== NUTF2 Nuclear transport factor 2, Homo sapiens (entries 1 to 259 of 1039) ==

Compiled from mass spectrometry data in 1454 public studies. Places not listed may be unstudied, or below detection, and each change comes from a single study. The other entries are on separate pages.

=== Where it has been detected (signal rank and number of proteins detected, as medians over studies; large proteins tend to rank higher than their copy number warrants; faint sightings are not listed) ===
- IMR-90 cells	no. 21 of 7500 (1 study)
- teratoma	no. 52 of 3400 (1 study)
- stem cell-derived islets	no. 140 of 4700 (1 study)
- choroid plexus organoids	no. 180 of 6300 (1 study)
- HMEC-1 cells	no. 130 of 3300 (1 study)
- iPSC-derived dopaminergic neurons	no. 220 of 8800 (1 study)
- BeWo b30 cells	no. 150 of 4000 (1 study)
- cardiac endothelial cells	no. 230 of 8400 (1 study)
- iPSC-derived midbrain dopaminergic neurons	no. 210 of 6800 (2 studies, 160 to 260)
- cultured adipocytes	no. 200 of 6000 (1 study)
- blood outgrowth endothelial cells	no. 250 of 8300 (1 study)
- hESC-derived organoids	no. 240 of 7200 (1 study)
- A549-ACE2 cells (Homo sapiens with Severe acute respiratory syndrome-related coronavirus)	no. 220 of 5700 (1 study)
- mobilized peripheral blood CD34+ cells	no. 270 of 8300 (1 study)
- organotypic epidermis	no. 240 of 6700 (1 study)
- Huh7 cells (Homo sapiens with Poliovirus)	no. 130 of 1800 (1 study)
- HEK293T cells (Homo sapiens with Severe acute respiratory syndrome coronavirus 2)	no. 220 of 5200 (1 study)
- liver endothelial cells	no. 280 of 8400 (1 study)
- HMy2.C1R cells	no. 270 of 7700 (1 study)
- brain endothelial cells	no. 280 of 8500 (1 study)
- intrahepatic cholangiocarcinoma cell lines	no. 160 of 2700 (1 study)
- kidney endothelial cells	no. 290 of 8500 (1 study)
- SK-N-BE(2)-C cells	no. 220 of 4700 (1 study)
- lung endothelial cells	no. 290 of 8500 (1 study)
- endothelial colony forming cells	no. 300 of 8300 (1 study)
- H1975 cells	no. 180 of 3000 (1 study)
- intervertebral disc	no. 130 of 1400 (1 study)
- HCT-15 cells	no. 270 of 5900 (2 studies, 120 to 420)
- right ventricle myocardium	no. 180 of 2600 (1 study)
- skull bone marrow	no. 240 of 4300 (1 study)
- leukemic stem/progenitor cells	no. 320 of 7800 (1 study)
- HCC1937 cells	no. 230 of 4100 (1 study)
- QBI-293 cells	no. 300 of 7000 (1 study)
- SKOV3-IP1 cells	no. 300 of 6300 (1 study)
- coronary artery endothelial cells	no. 240 of 3900 (4 studies, 100 to 1600)
- SW1990 cells	no. 330 of 7000 (1 study)
- iPSC-derived myoblasts	no. 300 of 5700 (1 study)
- skin tumor	no. 330 of 6500 (1 study)
- skin organoid epidermis	no. 350 of 7100 (1 study)
- MDA-MB-415 cells	no. 270 of 4000 (1 study)
- BT40 cells	no. 310 of 4600 (1 study)
- mature monocyte-derived dendritic cells (Homo sapiens with human herpesvirus 2)	no. 280 of 3800 (1 study)
- monocyte-derived mature dendritic cells (Homo sapiens with Human alphaherpesvirus 2)	no. 290 of 3900 (1 study)
- IMR-32 cells	no. 260 of 3200 (1 study)
- pelvis	no. 340 of 5400 (1 study)
- sweat	no. 140 of 920 (2 studies)
- naive T cells	no. 350 of 5400 (1 study)
- PL45 cells	no. 240 of 2500 (1 study)
- vertebra	no. 360 of 5700 (1 study)
- OPM-2 cells	no. 440 of 8100 (1 study)
- HEK293 Flp-In cells	no. 450 of 8400 (1 study)
- Flp-In 293 cells	no. 430 of 7700 (1 study)
- Ishikawa cells	no. 310 of 3900 (1 study)
- memory T cells	no. 380 of 5500 (1 study)
- RCC4 cells	no. 400 of 6300 (1 study)
- LM3 cells	no. 370 of 5300 (1 study)
- anterior lens capsule	no. 380 of 5500 (1 study)
- exocrine pancreas	no. 390 of 5800 (2 studies)
- dermal interstitial fluid	no. 180 of 1300 (1 study)
- meningioma	no. 240 of 2100 (1 study)
- brain organoids (Homo sapiens with Oropouche virus)	no. 380 of 5200 (1 study)
- HK-2 cells	no. 360 of 4600 (2 studies, 330 to 380)
- retinal pigment epithelium	no. 450 of 7100 (1 study)
- NT2 cells	no. 420 of 6100 (2 studies, 370 to 460)
- SW1463 cells	no. 500 of 8600 (1 study)
- TT cells	no. 490 of 8100 (1 study)
- thymus	no. 300 of 3100 (1 study)
- urine	no. 160 of 900 (13 studies, middle half 110 to 190)
- pluripotent stem cell-derived neurons	no. 340 of 4100 (1 study)
- EBC-1 cells	no. 380 of 5000 (2 studies, 370 to 390)
- pancreatic stellate cells	no. 280 of 2600 (2 studies, 250 to 310)
- HGEK-16 gingival keratinocytes (Homo sapiens with Aggregatibacter actinomycetemcomitans)	no. 320 of 3300 (1 study)
- KGN cells	no. 350 of 4100 (3 studies, 310 to 460)
- LP-1 cells	no. 500 of 8100 (1 study)
- mature monocyte-derived dendritic cells (Homo sapiens with human herpesvirus 1)	no. 340 of 3800 (1 study)
- head and neck squamous cell carcinoma tumor	no. 540 of 9200 (1 study)
- SK-MEL-147 cells	no. 500 of 8000 (1 study)
- H4 cells	no. 400 of 5100 (1 study)
- KARPAS-45 cells	no. 330 of 3400 (1 study)
- SK-N-BE(2) cells	no. 470 of 6600 (2 studies, 270 to 660)
- SK-OV-3 cells	no. 340 of 3400 (6 studies, 210 to 890)
- HGEK-16 gingival keratinocytes (Homo sapiens with Aggregatibacter aphrophilus)	no. 330 of 3300 (1 study)
- NT2-D1 cells	no. 400 of 4800 (1 study)
- monocyte-derived mature dendritic cells	no. 360 of 3900 (1 study)
- articular chondrocytes	no. 370 of 4000 (2 studies, 230 to 500)
- cardiac organoids	no. 430 of 5200 (2 studies, 240 to 610)
- induced neurons	no. 450 of 5900 (5 studies, 230 to 3200)
- pancreatic duct-like organoids	no. 420 of 5200 (2 studies, 420 to 430)
- germinal vesicle oocytes	no. 460 of 6000 (1 study)
- nasal epithelium ALI culture	no. 390 of 4300 (1 study)
- alveolar type 2 epithelial cells	no. 300 of 2600 (1 study)
- urinary bladder	no. 400 of 4600 (1 study)
- hTERT RPE-1 cells	no. 510 of 7100 (3 studies, 470 to 2200)
- left ventricle myocardium	no. 310 of 2700 (3 studies, 190 to 1600)
- RS4;11 cells	no. 460 of 5800 (1 study)
- HGEK-16 gingival keratinocytes (Homo sapiens with Aggregatibacter aphrophilus with Aggregatibacter actinomycetemcomitans)	no. 360 of 3300 (1 study)
- 2-cell embryo	no. 480 of 6100 (1 study)
- neural stem cells	no. 570 of 8400 (2 studies, 350 to 790)
- infected red blood cells (Plasmodium falciparum with Homo sapiens)	no. 270 of 1900 (1 study)
- cerebral organoids	no. 460 of 5400 (9 studies, middle half 310 to 1000)
- monocyte-derived mature dendritic cells (Homo sapiens with Human alphaherpesvirus 1)	no. 400 of 3900 (1 study)
- RPMI-8226 cells	no. 440 of 4900 (3 studies, 370 to 1700)
- MV4-11 cells	no. 510 of 6300 (6 studies, 390 to 810)
- U251 cells	no. 470 of 5400 (3 studies, 250 to 1300)
- H1299 cells	no. 550 of 7300 (3 studies, 470 to 1200)
- iPSC-derived midbrain progenitor cells	no. 520 of 6700 (1 study)
- nasal epithelium ALI culture (Homo sapiens with Severe acute respiratory syndrome coronavirus 2)	no. 420 of 4300 (1 study)
- pancreatic cancer cell lines	no. 380 of 3500 (1 study)
- tumor interstitial fluid	no. 240 of 1400 (2 studies, 200 to 290)
- LOUCY cells	no. 400 of 3600 (1 study)
- N/TERT keratinocytes	no. 450 of 4700 (1 study)
- EA.hy926 cells	no. 590 of 7900 (2 studies, 290 to 890)
- NCI-H2030 cells	no. 500 of 5600 (2 studies, 280 to 710)
- lymph node	no. 300 of 2000 (1 study)
- medulloblastoma	no. 580 of 7700 (2 studies, 370 to 800)
- mature monocyte-derived dendritic cells	no. 410 of 3800 (1 study)
- ovary	no. 400 of 3600 (2 studies, 390 to 410)
- HEL cells	no. 500 of 5500 (1 study)
- Huh7 cells (Homo sapiens with Dengue virus)	no. 290 of 1800 (1 study)
- Huh7 xenograft tumor (Homo sapiens with Mus musculus)	no. 450 of 4400 (1 study)
- BEAS-2B cells	no. 490 of 5100 (2 studies, 480 to 490)
- red blood cells	no. 170 of 620 (6 studies, 71 to 250)
- lung adenocarcinoma cells	no. 580 of 7100 (2 studies, 480 to 670)
- testicular peritubular cells	no. 350 of 2600 (2 studies, 320 to 380)
- Huh7 cells (Homo sapiens with Zika virus)	no. 290 of 1800 (1 study)
- MCF-7 cells	no. 460 of 4400 (34 studies, middle half 330 to 1000)
- HFF-1 cells (Homo sapiens with Monkeypox virus)	no. 380 of 3000 (1 study)
- epidermis of skin equivalent	no. 420 of 3700 (1 study)
- MRC-5 cells	no. 420 of 3500 (3 studies, 350 to 1000)
- OVCAR-3 cells	no. 600 of 7300 (3 studies, 460 to 3300)
- intervertebral disc (Homo sapiens with Mycobacterium tuberculosis)	no. 260 of 1400 (1 study)
- 143B cells	no. 470 of 4500 (1 study)
- naive pluripotent stem cells	no. 460 of 4300 (1 study)
- chronic lymphocytic leukemia cells	no. 440 of 3800 (3 studies, 160 to 1100)
- H441 cells	no. 620 of 7600 (3 studies, 480 to 1400)
- brainstem organoids	no. 390 of 3000 (1 study)
- iPSC-derived neurons	no. 580 of 6800 (6 studies, 370 to 1500)
- stratum corneum	no. 420 of 3500 (1 study)
- triple-negative breast cancer cells	no. 340 of 2300 (1 study)
- HSB-2 cells	no. 410 of 3300 (1 study)
- C3A cells	no. 420 of 3400 (1 study)
- imBMEP-A cells	no. 430 of 3500 (1 study)
- SK-BR-3 cells	no. 540 of 5600 (3 studies, 390 to 1800)
- ALL-SIL cells	no. 420 of 3300 (1 study)
- 2102Ep cells	no. 410 of 3200 (1 study)
- menstrual blood-derived mesenchymal stem cells	no. 260 of 1300 (1 study)
- NCI-H838 cells	no. 410 of 3100 (1 study)
- LUHMES cells	no. 500 of 4700 (2 studies, 470 to 540)
- COR-L24 cells	no. 670 of 8500 (1 study)
- NB4 cells	no. 510 of 4900 (2 studies, 360 to 660)
- low-grade serous ovarian carcinoma cell lines	no. 550 of 5500 (1 study)
- differentiated SH-SY5Y cells	no. 270 of 1300 (1 study)
- HT-29 cells	no. 640 of 7500 (5 studies, 550 to 4300)
- DU145 cells	no. 590 of 6200 (2 studies, 560 to 610)
- PLB-985 cells	no. 570 of 5900 (1 study)
- femoral artery	no. 450 of 3600 (1 study)
- Ewing sarcoma cells	no. 640 of 7300 (1 study)
- AGS cells	no. 550 of 5300 (3 studies, 480 to 680)
- SW620 cells	no. 540 of 5000 (6 studies, 410 to 980)
- amnion	no. 350 of 2100 (1 study)
- aortic endothelial cells	no. 600 of 6100 (2 studies, 310 to 900)
- HFF-1 cells	no. 530 of 4700 (4 studies, 290 to 1100)
- A549-ACE2 cells (Homo sapiens with Severe acute respiratory syndrome coronavirus 2)	no. 590 of 5700 (3 studies, 220 to 4000)
- blastocyst	no. 590 of 5800 (1 study)
- A549-ACE2 cells	no. 590 of 5700 (3 studies, 260 to 4100)
- SNU-475 cells	no. 250 of 1000 (1 study)
- SUP-T1 cells	no. 410 of 2700 (2 studies, 270 to 550)
- SCaBER cells	no. 580 of 5400 (1 study)
- HepG2 cells	no. 600 of 5800 (21 studies, middle half 360 to 1400)
- HGEK-16 gingival keratinocytes	no. 440 of 3100 (1 study)
- colorectal cancer organoids	no. 540 of 4600 (4 studies, 250 to 2200)
- P12-ICHIKAWA cells	no. 460 of 3300 (1 study)
- blood	no. 240 of 950 (3 studies, 240 to 340)
- CCRF-CEM cells	no. 480 of 3600 (1 study)
- LS1034 cells	no. 710 of 7900 (1 study)
- kidney organoids	no. 500 of 3800 (2 studies, 390 to 600)
- A431 cells	no. 630 of 6200 (4 studies, 130 to 1100)
- THP-1 cells (Homo sapiens with Mycobacterium marinum)	no. 440 of 3100 (1 study)
- coronary artery smooth muscle cells	no. 480 of 3600 (2 studies, 370 to 590)
- MM.1S cells	no. 610 of 5600 (8 studies, middle half 360 to 1100)
- patient-derived glioblastoma cells	no. 520 of 4100 (1 study)
- Huh-7 Lunet cells	no. 420 of 2700 (1 study)
- H460 cells	no. 440 of 3000 (1 study)
- regulatory T cells	no. 450 of 3100 (1 study)
- conventional CD4+ T cells	no. 440 of 3000 (1 study)
- PC-3 cells	no. 660 of 6600 (8 studies, middle half 520 to 880)
- jejunal enteroids	no. 670 of 6700 (1 study)
- CD3+ T cells	no. 460 of 3100 (1 study)
- hepatic progenitor cells	no. 480 of 3400 (1 study)
- trophoblast stem cells	no. 590 of 5200 (2 studies, 590 to 600)
- lentoid bodies	no. 770 of 8700 (1 study)
- MIA PaCa-2 cells	no. 590 of 5100 (13 studies, middle half 450 to 920)
- HAP1 cells	no. 690 of 7000 (11 studies, middle half 460 to 1300)
- hepatocyte-like cells	no. 480 of 3300 (1 study)
- JeKo-1 cells	no. 620 of 5500 (1 study)
- PEER cells	no. 490 of 3400 (1 study)
- BT-474 cells	no. 640 of 5800 (4 studies, 290 to 1200)
- EOL-1 cells	no. 640 of 5900 (1 study)
- differentiated neural progenitor cells	no. 650 of 5900 (1 study)
- HD-MB03 cells	no. 560 of 4300 (2 studies, 520 to 590)
- LNCaP cells	no. 670 of 6100 (6 studies, 170 to 1600)
- PL-21 cells	no. 640 of 5700 (1 study)
- ACHN cells	no. 500 of 3400 (1 study)
- KG-1a cells	no. 660 of 6000 (1 study)
- iPSC-derived cardiomyocytes	no. 660 of 6000 (7 studies, 240 to 2000)
- infrarenal aorta	no. 410 of 2300 (1 study)
- reticulocytes	no. 290 of 1200 (1 study)
- QH cells	no. 510 of 3500 (1 study)
- PANC-1 and stellate cell co-culture	no. 400 of 2200 (1 study)
- B-ALL cells	no. 370 of 1800 (1 study)
- tear fluid	no. 470 of 3000 (5 studies, 370 to 1100)
- bone marrow mesenchymal stromal cells	no. 600 of 4800 (2 studies, 540 to 670)
- Panc-1 cells	no. 640 of 5300 (7 studies, 390 to 2600)
- bone marrow mesenchymal progenitor cells	no. 520 of 3500 (1 study)
- OVCAR-8 cells	no. 680 of 6000 (3 studies, 490 to 1300)
- T47D cells	no. 580 of 4300 (8 studies, middle half 450 to 920)
- HFFF-TERT fibroblasts (Homo sapiens with human cytomegalovirus)	no. 670 of 5800 (1 study)
- pelvis bone marrow	no. 660 of 5500 (1 study)
- Capan-2 cells	no. 440 of 2400 (3 studies, 370 to 620)
- iPSC-derived podocytes	no. 520 of 3400 (1 study)
- brown adipocytes	no. 490 of 3100 (1 study)
- bronchial epithelial cells (Homo sapiens with Severe acute respiratory syndrome-related coronavirus)	no. 660 of 5400 (1 study)
- keratinocytes	no. 570 of 4100 (6 studies, 290 to 1900)
- LGG275 astrocytoma cells	no. 650 of 5300 (1 study)
- umbilical cord blood	no. 420 of 2200 (1 study)
- PNT1A cells	no. 660 of 5300 (1 study)
- SeAx cells	no. 530 of 3500 (1 study)
- medulloblastoma tumor	no. 830 of 8300 (1 study)
- GAMG cells	no. 760 of 7000 (2 studies, 600 to 920)
- LN-18 cells	no. 430 of 2300 (1 study)
- intestinal organoid monolayers (Homo sapiens with microbial community)	no. 730 of 6300 (1 study)
- SH-SY5Y cells	no. 770 of 7100 (16 studies, middle half 360 to 950)
- pancreatic tumor	no. 650 of 5100 (4 studies, 500 to 700)
- white matter	no. 510 of 3100 (4 studies, 390 to 1100)
- HUVEC	no. 720 of 6000 (7 studies, 260 to 1500)
- A549 cells	no. 730 of 6300 (27 studies, middle half 480 to 1300)
- Hs 766T cells	no. 450 of 2400 (2 studies, 430 to 470)
- HEK293T cells	no. 680 of 5300 (43 studies, middle half 460 to 980)
- KG-1 cells	no. 720 of 6000 (1 study)
- A1847 cells	no. 620 of 4400 (1 study)
- air-liquid interface bronchial epithelial cultures (Homo sapiens with Rhinovirus C)	no. 410 of 1900 (1 study)
- nasal secretions	no. 350 of 1400 (1 study)
- HPNE cells	no. 660 of 4900 (1 study)
- SK-MEL-239 cells	no. 640 of 4700 (1 study)
- BLM cells	no. 830 of 7700 (1 study)
- SaOS-2 cells	no. 790 of 7000 (1 study)
- microglia	no. 800 of 7200 (1 study)
- hCMEC/D3 cells	no. 700 of 5500 (2 studies, 610 to 780)
- Expi293F cells	no. 550 of 3400 (1 study)
- BJ-5ta cells	no. 760 of 6400 (1 study)
- ACH-3P cells	no. 480 of 2600 (1 study)
- intestinal epithelial cell monolayers	no. 710 of 5500 (1 study)
- bronchial epithelial cells (Homo sapiens with Severe acute respiratory syndrome coronavirus 2)	no. 700 of 5400 (1 study)
- ovarian tumor	no. 820 of 7300 (3 studies, 340 to 1000)
- JJN-3 cells	no. 880 of 8400 (1 study)
- UT-7 cells	no. 730 of 5900 (1 study)
- rectal cancer	no. 610 of 4000 (1 study)
- mammary xenograft tumor (Homo sapiens with Mus musculus)	no. 870 of 8100 (1 study)
- HEK293 cells	no. 710 of 5400 (49 studies, middle half 430 to 1100)